== LTPG31 Non-specific lipid transfer protein GPI-anchored 31, Arabidopsis thaliana [Q8VYI9] ==

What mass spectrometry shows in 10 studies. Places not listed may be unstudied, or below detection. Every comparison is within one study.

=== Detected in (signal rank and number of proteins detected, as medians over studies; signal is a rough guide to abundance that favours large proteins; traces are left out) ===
dry seed; #34 of 2800 (1 study)
seed; #510 of 7800 (1 study)
cultured cells; #440 of 2800 (1 study)

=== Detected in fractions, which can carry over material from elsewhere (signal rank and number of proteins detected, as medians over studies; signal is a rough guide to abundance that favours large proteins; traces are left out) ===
germinating seed, heat-stable proteome; #22 of 490 (1 study)
seedling, culture medium; #13 of 140 (1 study)
seedling, heat-stable proteome; #39 of 650 (1 study)
seed, heat-stable proteome; #36 of 250 (1 study)
seed, polysomes; #170 of 5300 (1 study)
seed, monosomes; #260 of 6300 (1 study)
cultured cells, clathrin-coated vesicles; #620 of 3400 (1 study)
hypocotyl, cytosol; #870 of 2900 (1 study)

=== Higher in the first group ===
Cvi-0 vs Col-0, imbibed seeds, monosomal fraction [seeds of Arabidopsis thaliana accession Cvi-0 vs seeds of Arabidopsis thaliana accession Col-0]: 3.8-fold (n=3)
Cvi-0 vs Col-0, imbibed seeds, polysomal fraction [seeds of Arabidopsis thaliana accession Cvi-0 vs seeds of Arabidopsis thaliana accession Col-0]: 2.6-fold (n=3)
carbon starvation vs control with carbon [Arabidopsis thaliana Col-0 plants]: 1.8-fold (n=4)

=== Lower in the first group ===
snap33-1 mutant vs wild type [12-day-old Arabidopsis thaliana seedlings]: 1.8-fold (n=3)